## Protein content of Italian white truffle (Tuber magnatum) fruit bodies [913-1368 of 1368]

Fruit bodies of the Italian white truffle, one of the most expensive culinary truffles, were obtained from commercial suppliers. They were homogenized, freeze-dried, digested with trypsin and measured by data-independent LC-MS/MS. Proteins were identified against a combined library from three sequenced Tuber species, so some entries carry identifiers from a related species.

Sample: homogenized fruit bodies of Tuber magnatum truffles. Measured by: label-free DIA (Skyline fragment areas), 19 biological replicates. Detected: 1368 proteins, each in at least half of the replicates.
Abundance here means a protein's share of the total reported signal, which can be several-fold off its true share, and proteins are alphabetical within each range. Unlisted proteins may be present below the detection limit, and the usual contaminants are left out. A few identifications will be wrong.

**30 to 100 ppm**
C7212DRAFT_195490, Heterokaryon incompatibility Het-C
C7212DRAFT_196855, Dipeptidase
C7212DRAFT_197570, MIF4G domain-containing protein
C7212DRAFT_211922, Enolase
C7212DRAFT_220995, Uncharacterized protein
C7212DRAFT_225489, Uncharacterized protein
C7212DRAFT_226773, glycine--tRNA ligase
C7212DRAFT_232632, p53-like transcription factor
C7212DRAFT_274524, AA9 family lytic polysaccharide monooxygenase
C7212DRAFT_275071, Tctex-1
C7212DRAFT_277039, HTH APSES-type domain-containing protein
C7212DRAFT_277865, S-adenosyl-L-methionine-dependent methyltransferase
C7212DRAFT_280459, P-loop containing nucleoside triphosphate hydrolase protein
C7212DRAFT_281454, Isoleucine--tRNA ligase, cytoplasmic
C7212DRAFT_283283, acetyl-CoA C-acetyltransferase
C7212DRAFT_287371, Zinc finger CHCC-type domain-containing protein
C7212DRAFT_287833, Ubiquitin 3 binding protein But2 C-terminal domain-containing protein
C7212DRAFT_288151, NAD(P)-binding protein
C7212DRAFT_289309, Mid2 domain-containing protein
C7212DRAFT_291525, fumarate hydratase
C7212DRAFT_292629, Kinase
C7212DRAFT_293688, Alpha-mannosidase
C7212DRAFT_295619, Dihydrolipoamide acetyltransferase component of pyruvate dehydrogenase complex
C7212DRAFT_295898, 5-oxoprolinase
C7212DRAFT_296063, Calcium-transporting ATPase
C7212DRAFT_296143, Dipeptidyl peptidase 3
C7212DRAFT_304044, V-type proton ATPase subunit G
C7212DRAFT_305739, Endoplasmic reticulum transmembrane protein
C7212DRAFT_306188, Proteasome subunit alpha type
C7212DRAFT_312317, Tyrosine specific protein phosphatases domain-containing protein
C7212DRAFT_314106, DUF92-domain-containing protein
C7212DRAFT_317558, TauD-domain-containing protein
C7212DRAFT_319110, HSP20-like chaperone
C7212DRAFT_320336, acetyl-CoA C-acyltransferase
C7212DRAFT_323580, Translin
C7212DRAFT_328995, Mitochondrial fission process protein 1
C7212DRAFT_330217, Rab GDP dissociation inhibitor
C7212DRAFT_334885, Succinyl-CoA:3-ketoacid-coenzyme A transferase
C7212DRAFT_339004, Phosphomannomutase
C7212DRAFT_341461, T-complex protein 1 subunit delta
C7212DRAFT_345614, Peptide hydrolase
C7212DRAFT_346802, Probable endonuclease LCL3
C7212DRAFT_348207, L-galactonate dehydratase
C7212DRAFT_349802, F-actin-capping protein subunit alpha
C7212DRAFT_353420, VWFA domain-containing protein
C7212DRAFT_356820, ARM repeat-containing protein
C7212DRAFT_357223, Diphosphomevalonate decarboxylase
C7212DRAFT_357502, allantoicase
C7212DRAFT_357680, Phosphoribosylaminoimidazole-succinocarboxamide synthase
C7212DRAFT_358620, Urease
C7212DRAFT_358891, E3 ubiquitin-protein ligase listerin
C7212DRAFT_359026, SH3 domain-containing protein
C7212DRAFT_359392, Isocitrate lyase
C7212DRAFT_359944, Acetyl-CoA synthetase-like protein
C7212DRAFT_360483, Uncharacterized protein
C7212DRAFT_361778, DNA 3'-5' helicase
C7212DRAFT_361910, Pre-mRNA-processing factor 19
C7212DRAFT_364509, CYTH domain-containing protein
cprA, NADPH--cytochrome P450 reductase
GSTUAT00000018001, DNA replication licensing factor MCM6
GSTUAT00000058001, Protein transport protein BOS1
GSTUAT00000115001, Phosphoribosylaminoimidazole-succinocarboxamide synthase
GSTUAT00000267001, DUF292-domain-containing protein
GSTUAT00000319001, Peptidyl-prolyl cis-trans isomerase
GSTUAT00000323001, beta-glucosidase
GSTUAT00000394001, fumarate hydratase
GSTUAT00000399001, J domain-containing protein
GSTUAT00000415001, uracil phosphoribosyltransferase
GSTUAT00000428001, Altered inheritance of mitochondria protein 6
GSTUAT00000478001, NADP-dependent oxidoreductase domain-containing protein
GSTUAT00000541001, peptidylprolyl isomerase
GSTUAT00000559001, Activator of Hsp90 ATPase AHSA1-like N-terminal domain-containing protein
GSTUAT00000563001, NADH dehydrogenase [ubiquinone] flavoprotein 1, mitochondrial
GSTUAT00000593001, FAD-binding PCMH-type domain-containing protein
GSTUAT00000607001, Neutral ceramidase
GSTUAT00000613001, ArsA/GET3 Anion-transporting ATPase-like domain-containing protein
GSTUAT00000769001, Probable 26S proteasome regulatory subunit p27
GSTUAT00000893001, Uncharacterized protein
GSTUAT00000913001, Uncharacterized protein
GSTUAT00000979001, Mannosyl-oligosaccharide glucosidase
GSTUAT00000991001, Dolichol-phosphate mannosyltransferase subunit 1
GSTUAT00001113001, Mago nashi protein
GSTUAT00001238001, YCII-related domain-containing protein
GSTUAT00001369001, Uncharacterized protein
GSTUAT00001418001, Uncharacterized protein
GSTUAT00001645001, BTB domain-containing protein
GSTUAT00001724001, glutamate--tRNA ligase
GSTUAT00001759001, V-type proton ATPase subunit a
GSTUAT00001773001, ATPase V1 complex subunit H C-terminal domain-containing protein
GSTUAT00001774001, PCI domain-containing protein
GSTUAT00001789001, Coatomer subunit alpha
GSTUAT00001862001, Uncharacterized protein
GSTUAT00001946001, Translation machinery-associated protein 20
GSTUAT00001958001, Phosphatidylinositol-specific phospholipase C X domain-containing protein
GSTUAT00001969001, SGTA homodimerisation domain-containing protein
GSTUAT00002063001, Citrate synthase
GSTUAT00002091001, Chaperone/heat shock protein Hsp12
GSTUAT00002116001, Presequence protease, mitochondrial
GSTUAT00002151001, Proteasome subunit beta
GSTUAT00002214001, Eukaryotic translation initiation factor 3 subunit D
GSTUAT00002229001, Succinate--CoA ligase [ADP-forming] subunit alpha, mitochondrial
GSTUAT00002241001, Uncharacterized protein
GSTUAT00002256001, adenine phosphoribosyltransferase
GSTUAT00002277001, Uncharacterized protein
GSTUAT00002326001, Mitochondrial thiamine pyrophosphate carrier 1
GSTUAT00002388001, Tctex-1 family protein
GSTUAT00002391001, t-SNARE coiled-coil homology domain-containing protein
GSTUAT00002411001, Branched-chain-amino-acid aminotransferase
GSTUAT00002443001, Thioredoxin domain-containing protein
GSTUAT00002538001, asparagine--tRNA ligase
GSTUAT00002614001, Autophagy-related protein
GSTUAT00002750001, RNA helicase
GSTUAT00002813001, Threonine--tRNA ligase, cytoplasmic
GSTUAT00002855001, Cyanovirin-N domain-containing protein
GSTUAT00002923001, SSD domain-containing protein
GSTUAT00002925001, Uncharacterized protein
GSTUAT00003063001, Pyruvate kinase
GSTUAT00003068001, Glutaredoxin domain-containing protein
GSTUAT00003091001, 60S ribosomal protein L16
GSTUAT00003228001, Beta-hexosaminidase
GSTUAT00003271001, F-box domain-containing protein
GSTUAT00003453001, Aldehyde dehydrogenase domain-containing protein
GSTUAT00003491001, protein disulfide-isomerase
GSTUAT00003558001, DNA replication licensing factor MCM4
GSTUAT00003833001, NADH-cytochrome b5 reductase
GSTUAT00003855001, Ribosome maturation protein SDO1/SBDS N-terminal domain-containing protein
GSTUAT00003947001, Transcriptional repressor Tup1 N-terminal domain-containing protein
GSTUAT00003983001, Imidazoleglycerol-phosphate dehydratase
GSTUAT00004090001, NADH-quinone oxidoreductase subunit D domain-containing protein
GSTUAT00004105001, Proteasome activator subunit 4
GSTUAT00004113001, RPEL repeat protein
GSTUAT00004127001, peptidylprolyl isomerase
GSTUAT00004135001, Succinate--CoA ligase [ADP-forming] subunit beta, mitochondrial
GSTUAT00004156001, J domain-containing protein
GSTUAT00004183001, 3-hydroxybutyryl-CoA dehydrogenase
GSTUAT00004330001, C2H2-type domain-containing protein
GSTUAT00004339001, ACT domain-containing protein
GSTUAT00004443001, Adenosine kinase
GSTUAT00004445001, Fatty acid synthase subunit alpha
GSTUAT00004612001, DFDF domain-containing protein
GSTUAT00004959001, Diphosphomevalonate decarboxylase
GSTUAT00004983001, Acyl-CoA dehydrogenase NM domain-like protein
GSTUAT00005039001, cysteine desulfurase
GSTUAT00005091001, ATP-grasp domain-containing protein
GSTUAT00005315001, Glc8 protein
GSTUAT00005322001, GOLD domain-containing protein
GSTUAT00005535001, FAS1 domain-containing protein
GSTUAT00005570001, S-adenosyl-L-methionine-dependent methyltransferase
GSTUAT00005635001, Cytochrome c oxidase subunit 12, mitochondrial
GSTUAT00005639001, T-complex protein 1 subunit alpha
GSTUAT00005648001, Formin binding protein
GSTUAT00005725001, Nuclear protein localization protein 4
GSTUAT00005754001, NAD(P)-binding domain-containing protein
GSTUAT00005833001, NADP-dependent oxidoreductase domain-containing protein
GSTUAT00005872001, Uncharacterized protein
GSTUAT00006163001, 3-hydroxyisobutyryl-CoA hydrolase
GSTUAT00006205001, 1,3-beta-glucanosyltransferase
GSTUAT00006233001, Eukaryotic translation initiation factor 3 subunit K
GSTUAT00006250001, Protein kinase domain-containing protein
GSTUAT00006314001, Alpha-aminoadipate reductase
GSTUAT00006359001, Acetyl-coenzyme A synthetase
GSTUAT00006377001, Protein transport protein SEC31
GSTUAT00006383001, CENP-V/GFA domain-containing protein
GSTUAT00006395001, CobW C-terminal domain-containing protein
GSTUAT00006434001, Uncharacterized protein
GSTUAT00006453001, Glucosamine 6-phosphate N-acetyltransferase
GSTUAT00006476001, Uncharacterized protein
GSTUAT00006494001, Complex III subunit 7
GSTUAT00006554001, glucokinase
GSTUAT00006651001, NTF2 domain-containing protein
GSTUAT00006668001, Serine aminopeptidase S33 domain-containing protein
GSTUAT00006741001, FAD-binding PCMH-type domain-containing protein
GSTUAT00006756001, serine--tRNA ligase
GSTUAT00006761001, DNA replication licensing factor MCM2
GSTUAT00006766001, Isoleucine--tRNA ligase, cytoplasmic
GSTUAT00006797001, SWIRM-domain-containing protein
GSTUAT00006798001, Probable electron transfer flavoprotein subunit alpha
GSTUAT00006820001, Proteasome alpha-type subunits domain-containing protein
GSTUAT00006979001, Autophagy-related protein 27
GSTUAT00006984001, Phosphoglycerate mutase-like protein
GSTUAT00006987001, Importin N-terminal domain-containing protein
GSTUAT00006988001, Actin-like ATPase domain-containing protein
GSTUAT00007215001, Pyrroloquinoline quinone-dependent pyranose dehydrogenase beta-propeller domain-containing protein
GSTUAT00007244001, Uncharacterized protein
GSTUAT00007257001, Tubulin alpha chain
GSTUAT00007329001, Agmatinase
GSTUAT00007373001, GST C-terminal domain-containing protein
GSTUAT00007452001, Uncharacterized protein
GSTUAT00007469001, Glycogen [starch] synthase
GSTUAT00007480001, NADP-dependent oxidoreductase domain-containing protein
GSTUAT00007585001, Uncharacterized protein
GSTUAT00007613001, Nucleoporin Nup133/Nup155-like N-terminal domain-containing protein
GSTUAT00007620001, Pre-mRNA-splicing factor RSE1
GSTUAT00007636001, Short/branched chain specific acyl-CoA dehydrogenase, mitochondrial
GSTUAT00007825001, Homoserine dehydrogenase
GSTUAT00007944001, Enoyl reductase (ER) domain-containing protein
GSTUAT00008099001, UBX domain-containing protein
GSTUAT00008137001, DUF7871 domain-containing protein
GSTUAT00008172001, fructose-2,6-bisphosphate 2-phosphatase
GSTUAT00008180001, 40S ribosomal protein S6
GSTUAT00008272001, Valine--tRNA ligase, mitochondrial
GSTUAT00008302001, Uncharacterized protein
GSTUAT00008317001, mitochondrial processing peptidase
GSTUAT00008335001, Actin-related protein 2/3 complex subunit
GSTUAT00008360001, Heme peroxidase
GSTUAT00008698001, Uncharacterized protein
GSTUAT00008808001, KARI N-terminal Rossmann domain-containing protein
GSTUAT00008859001, Mitochondrial presequence protease
GSTUAT00008875001, 6-phosphogluconolactonase
GSTUAT00009147001, Tryptophan synthase
GSTUAT00009168001, Vacuolar segregation subunit 7
GSTUAT00009215001, RNB domain-containing protein
GSTUAT00009324001, Heat shock protein 78
GSTUM_00000007001, (Perigord truffle) hypothetical protein
GSTUM_00000014001, (Perigord truffle) hypothetical protein
GSTUM_00000015001, Phenylalanine--tRNA ligase beta subunit
GSTUM_00000499001, (Perigord truffle) hypothetical protein
GSTUM_00000546001, 4-hydroxyphenylpyruvate dioxygenase
GSTUM_00000583001, (Perigord truffle) hypothetical protein
GSTUM_00000601001, (Perigord truffle) hypothetical protein
GSTUM_00000647001, Superoxide dismutase
GSTUM_00000766001, peptidylprolyl isomerase
GSTUM_00000912001, (Perigord truffle) hypothetical protein
GSTUM_00000969001, Branched-chain-amino-acid aminotransferase
GSTUM_00001032001, (Perigord truffle) hypothetical protein
GSTUM_00001215001, D-lactate dehydratase
GSTUM_00001408001, 6,7-dimethyl-8-ribityllumazine synthase
GSTUM_00001473001, (Perigord truffle) hypothetical protein
GSTUM_00001597001, (Perigord truffle) hypothetical protein
GSTUM_00001620001, (Perigord truffle) hypothetical protein
GSTUM_00001651001, (Perigord truffle) hypothetical protein
GSTUM_00001753001, Acetyltransferase component of pyruvate dehydrogenase complex
GSTUM_00001952001, (Perigord truffle) hypothetical protein
GSTUM_00001999001, (Perigord truffle) hypothetical protein
GSTUM_00002095001, Fatty acid synthase subunit alpha
GSTUM_00002433001, UDP-N-acetylglucosamine diphosphorylase
GSTUM_00002470001, Dolichyl-phosphate-mannose--protein mannosyltransferase
GSTUM_00002616001, (Perigord truffle) hypothetical protein
GSTUM_00002716001, Lysine--tRNA ligase
GSTUM_00002739001, (Perigord truffle) hypothetical protein
GSTUM_00002887001, (Perigord truffle) hypothetical protein
GSTUM_00002995001, Ubiquitin carboxyl-terminal hydrolase
GSTUM_00003020001, (Perigord truffle) hypothetical protein
GSTUM_00003022001, (Perigord truffle) hypothetical protein
GSTUM_00003192001, Arginase
GSTUM_00003290001, (Perigord truffle) hypothetical protein
GSTUM_00003332001, (Perigord truffle) hypothetical protein
GSTUM_00003355001, ATP synthase subunit 5, mitochondrial
GSTUM_00003489001, Multifunctional fusion protein
GSTUM_00003770001, (Perigord truffle) hypothetical protein
GSTUM_00003883001, thioredoxin-dependent peroxiredoxin
GSTUM_00003888001, Ornithine carbamoyltransferase, mitochondrial
GSTUM_00004009001, (Perigord truffle) hypothetical protein
GSTUM_00004021001, Glutamate dehydrogenase
GSTUM_00004112001, (Perigord truffle) hypothetical protein
GSTUM_00004155001, (Perigord truffle) hypothetical protein
GSTUM_00004188001, Glutathione hydrolase
GSTUM_00004203001, Cholesterol oxidase
GSTUM_00004210001, (Perigord truffle) hypothetical protein
GSTUM_00004219001, (Perigord truffle) hypothetical protein
GSTUM_00004309001, (Perigord truffle) hypothetical protein
GSTUM_00004355001, (Perigord truffle) hypothetical protein
GSTUM_00004381001, H(+)-transporting two-sector ATPase
GSTUM_00004391001, (Perigord truffle) hypothetical protein
GSTUM_00004665001, (Perigord truffle) hypothetical protein
GSTUM_00004694001, (Perigord truffle) hypothetical protein
GSTUM_00004923001, (Perigord truffle) hypothetical protein
GSTUM_00005021001, (Perigord truffle) hypothetical protein
GSTUM_00005114001, (Perigord truffle) hypothetical protein
GSTUM_00005252001, Diphosphomevalonate decarboxylase
GSTUM_00005319001, serine--tRNA ligase
GSTUM_00005358001, (Perigord truffle) hypothetical protein
GSTUM_00005369001, Clathrin heavy chain
GSTUM_00005870001, Carnitine O-acetyltransferase, mitochondrial
GSTUM_00005967001, (Perigord truffle) hypothetical protein
GSTUM_00006000001, (Perigord truffle) hypothetical protein
GSTUM_00006084001, (Perigord truffle) hypothetical protein
GSTUM_00006237001, (Perigord truffle) hypothetical protein
GSTUM_00006246001, 1,4-alpha-glucan-branching enzyme
GSTUM_00006261001, (Perigord truffle) hypothetical protein
GSTUM_00006295001, argininosuccinate lyase
GSTUM_00006317001, (Perigord truffle) hypothetical protein
GSTUM_00006475001, (Perigord truffle) hypothetical protein
GSTUM_00006538001, (Perigord truffle) hypothetical protein
GSTUM_00006611001, (Perigord truffle) hypothetical protein
GSTUM_00006826001, V-type proton ATPase subunit C
GSTUM_00007206001, Inosine-5'-monophosphate dehydrogenase
GSTUM_00007453001, (Perigord truffle) hypothetical protein
GSTUM_00007490001, 1,3-beta-glucanosyltransferase
GSTUM_00007542001, (Perigord truffle) hypothetical protein
GSTUM_00007543001, (Perigord truffle) hypothetical protein
GSTUM_00007655001, (Perigord truffle) hypothetical protein
GSTUM_00007732001, (Perigord truffle) hypothetical protein
GSTUM_00007956001, protein disulfide-isomerase
GSTUM_00008071001, Probable Xaa-Pro aminopeptidase GSTUM_00008071001
GSTUM_00008143001, glucan endo-1,3-beta-D-glucosidase
GSTUM_00008144001, (Perigord truffle) hypothetical protein
GSTUM_00008150001, (Perigord truffle) hypothetical protein
GSTUM_00008154001, (Perigord truffle) hypothetical protein
GSTUM_00008202001, (Perigord truffle) hypothetical protein
GSTUM_00008224001, RNA helicase
GSTUM_00008261001, (Perigord truffle) hypothetical protein
GSTUM_00008354001, (Perigord truffle) hypothetical protein
GSTUM_00008390001, (Perigord truffle) hypothetical protein
GSTUM_00008561001, (Perigord truffle) hypothetical protein
GSTUM_00008590001, Protein transport protein SEC31
GSTUM_00008708001, Thioredoxin reductase
GSTUM_00008776001, (Perigord truffle) hypothetical protein
GSTUM_00009080001, (Perigord truffle) hypothetical protein
GSTUM_00009312001, (Perigord truffle) hypothetical protein
GSTUM_00009340001, Cofilin
GSTUM_00009476001, (Perigord truffle) hypothetical protein
GSTUM_00009572001, (Perigord truffle) hypothetical protein
GSTUM_00009594001, Peptidyl-prolyl cis-trans isomerase
GSTUM_00009734001, (Perigord truffle) hypothetical protein
GSTUM_00009757001, (Perigord truffle) hypothetical protein
GSTUM_00009788001, (Perigord truffle) hypothetical protein
GSTUM_00009989001, Phosphomannomutase
GSTUM_00010171001, Sorting nexin MVP1
GSTUM_00010398001, Phosphate transporter
GSTUM_00010403001, (Perigord truffle) hypothetical protein
GSTUM_00010416001, (Perigord truffle) hypothetical protein
GSTUM_00010440001, Inorganic pyrophosphatase
GSTUM_00010499001, peptidylprolyl isomerase
GSTUM_00010508001, (Perigord truffle) hypothetical protein
GSTUM_00010538001, AMP deaminase
GSTUM_00010629001, (Perigord truffle) hypothetical protein
GSTUM_00010671001, (Perigord truffle) hypothetical protein
GSTUM_00010735001, Serine/threonine-protein phosphatase
GSTUM_00010781001, (Perigord truffle) hypothetical protein
GSTUM_00010867001, (Perigord truffle) hypothetical protein
GSTUM_00010901001, (Perigord truffle) hypothetical protein
GSTUM_00011000001, (Perigord truffle) hypothetical protein
GSTUM_00011077001, (Perigord truffle) hypothetical protein
GSTUM_00011281001, (Perigord truffle) hypothetical protein
GSTUM_00011417001, (Perigord truffle) hypothetical protein
GSTUM_00011432001, Obg-like ATPase 1
GSTUM_00011601001, (Perigord truffle) hypothetical protein
GSTUM_00011659001, (Perigord truffle) hypothetical protein
GSTUM_00011791001, Delta-aminolevulinic acid dehydratase
GSTUM_00011882001, (Perigord truffle) hypothetical protein
GSTUM_00012008001, (Perigord truffle) hypothetical protein
GSTUM_00012117001, 6-phosphogluconolactonase
GSTUM_00012191001, (Perigord truffle) hypothetical protein
GSTUM_00012200001, malate synthase
GSTUM_00012218001, (Perigord truffle) hypothetical protein
GSTUM_00012225001, Tyrosine--tRNA ligase
INT6, Eukaryotic translation initiation factor 3 subunit E
SEY1, GB1/RHD3-type G domain-containing protein

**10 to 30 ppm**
C7212DRAFT_282581, YAG7-like dimerisation domain-containing protein
C7212DRAFT_303527, Cystathionine beta-synthase
C7212DRAFT_323615, Mitochondrial import inner membrane translocase subunit
C7212DRAFT_328906, Actin cortical patch SUR7/pH-response regulator pali
C7212DRAFT_337565, acetylornithine transaminase
C7212DRAFT_353452, threonine synthase
DAPB, Probable dipeptidyl-aminopeptidase B
GSTUAT00000049001, Ubiquitin carboxyl-terminal hydrolase
GSTUAT00000050001, Phosphomannomutase
GSTUAT00000370001, UBC core domain-containing protein
GSTUAT00000373001, D-lactate dehydratase
GSTUAT00000417001, COP9 signalosome complex subunit 5
GSTUAT00000900001, Uncharacterized protein
GSTUAT00001470001, Uncharacterized protein
GSTUAT00001487001, Glycylpeptide N-tetradecanoyltransferase
GSTUAT00001581001, Thioredoxin domain-containing protein
GSTUAT00001824001, Mitochondrial import inner membrane translocase subunit
GSTUAT00002073001, FACT complex subunit
GSTUAT00002102001, Methyltransferase type 11 domain-containing protein
GSTUAT00002108001, L-serine ammonia-lyase
GSTUAT00002146001, CFEM domain-containing protein
GSTUAT00002192001, WSC domain-containing protein
GSTUAT00002727001, Aminotransferase class I/classII large domain-containing protein
GSTUAT00002830001, Uncharacterized protein
GSTUAT00003532001, Carrier domain-containing protein
GSTUAT00003633001, Enoyl-CoA hydratase
GSTUAT00004110001, RmlD-like substrate binding domain-containing protein
GSTUAT00004170001, factor independent urate hydroxylase
GSTUAT00004425001, Vesicular-fusion protein SEC17
GSTUAT00004975001, Metal resistance protein YCF1
GSTUAT00005417001, Actin binding protein
GSTUAT00005652001, DNA replication licensing factor MCM3
GSTUAT00005660001, Carnitine O-acetyltransferase, mitochondrial
GSTUAT00005765001, Uncharacterized protein
GSTUAT00006086001, Sphingolipid long chain base-responsive protein PIL1
GSTUAT00006258001, Mitochondrial import inner membrane translocase subunit TIM44
GSTUAT00006367001, GrpE protein homolog, mitochondrial
GSTUAT00006524001, Endonuclease/exonuclease/phosphatase domain-containing protein
GSTUAT00006641001, Gfo/Idh/MocA-like oxidoreductase N-terminal domain-containing protein
GSTUAT00007173001, Mandelate racemase/muconate lactonizing enzyme C-terminal domain-containing protein
GSTUAT00007183001, aldehyde dehydrogenase (NAD(+))
GSTUAT00007228001, Uncharacterized protein
GSTUAT00007275001, Pirin N-terminal domain-containing protein
GSTUAT00007470001, Phosphoribosylaminoimidazole carboxylase
GSTUAT00007745001, Actin cytoskeleton-regulatory complex protein PAN1
GSTUAT00008003001, CCHC-type domain-containing protein
GSTUAT00008437001, Histone-binding protein RBBP4-like N-terminal domain-containing protein
GSTUAT00008648001, HMG box domain-containing protein
GSTUAT00008765001, amidase
GSTUAT00008957001, NodB homology domain-containing protein
GSTUM_00000507001, (Perigord truffle) hypothetical protein
GSTUM_00000734001, (Perigord truffle) hypothetical protein
GSTUM_00000853001, Carbamoyl phosphate synthase arginine-specific large chain, mitochondrial
GSTUM_00001575001, (Perigord truffle) hypothetical protein
GSTUM_00001719001, (Perigord truffle) hypothetical protein
GSTUM_00001923001, (Perigord truffle) hypothetical protein
GSTUM_00001924001, (Perigord truffle) hypothetical protein
GSTUM_00002459001, (Perigord truffle) hypothetical protein
GSTUM_00002556001, (Perigord truffle) hypothetical protein
GSTUM_00002612001, (Perigord truffle) hypothetical protein
GSTUM_00002751001, (Perigord truffle) hypothetical protein
GSTUM_00003308001, (Perigord truffle) hypothetical protein
GSTUM_00004464001, Succinate--CoA ligase [ADP-forming] subunit beta, mitochondrial
GSTUM_00004503001, Uricase
GSTUM_00004707001, (Perigord truffle) hypothetical protein
GSTUM_00004946001, Eukaryotic translation initiation factor 3 subunit F
GSTUM_00005073001, (Perigord truffle) hypothetical protein
GSTUM_00005461001, (Perigord truffle) hypothetical protein
GSTUM_00005997001, (Perigord truffle) hypothetical protein
GSTUM_00006110001, (Perigord truffle) hypothetical protein
GSTUM_00006867001, (Perigord truffle) hypothetical protein
GSTUM_00006919001, homogentisate 1,2-dioxygenase
GSTUM_00007106001, DNA sliding clamp PCNA
GSTUM_00007691001, (Perigord truffle) hypothetical protein
GSTUM_00007777001, (Perigord truffle) hypothetical protein
GSTUM_00008041001, (Perigord truffle) hypothetical protein
GSTUM_00008214001, (Perigord truffle) hypothetical protein
GSTUM_00008355001, (Perigord truffle) hypothetical protein
GSTUM_00008536001, (Perigord truffle) hypothetical protein
GSTUM_00008554001, Amine oxidase
GSTUM_00008666001, (Perigord truffle) hypothetical protein
GSTUM_00008741001, (Perigord truffle) hypothetical protein
GSTUM_00009423001, NADH-ubiquinone oxidoreductase 78 kDa subunit, mitochondrial
GSTUM_00009464001, (Perigord truffle) hypothetical protein
GSTUM_00009853001, (Perigord truffle) hypothetical protein
GSTUM_00010131001, Glycylpeptide N-tetradecanoyltransferase
GSTUM_00010261001, Hsp90 chaperone protein kinase-targeting subunit
GSTUM_00010477001, Endoplasmic reticulum chaperone BiP
GSTUM_00010690001, Chorismate synthase
GSTUM_00011059001, (Perigord truffle) hypothetical protein
GSTUM_00011068001, (Perigord truffle) hypothetical protein
GSTUM_00011590001, (Perigord truffle) hypothetical protein
GSTUM_00011945001, (Perigord truffle) hypothetical protein
GSTUM_00012030001, (Perigord truffle) hypothetical protein
GSTUM_00012038001, (Perigord truffle) hypothetical protein
PIM1, Lon protease homolog, mitochondrial

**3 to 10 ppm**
C7212DRAFT_286282, SMP-30/Gluconolactonase/LRE-like region domain-containing protein
GSTUAT00006270001, Uncharacterized protein
GSTUAT00009141001, Extracellular membrane protein CFEM domain-containing protein
GSTUM_00001491001, (Perigord truffle) hypothetical protein
GSTUM_00002994001, (Perigord truffle) hypothetical protein
GSTUM_00002999001, (Perigord truffle) hypothetical protein
GSTUM_00003371001, (Perigord truffle) hypothetical protein
GSTUM_00006745001, NAD-specific glutamate dehydrogenase
GSTUM_00007415001, (Perigord truffle) hypothetical protein
GSTUM_00011598001, (Perigord truffle) hypothetical protein

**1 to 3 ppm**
GSTUM_00000236001, (Perigord truffle) hypothetical protein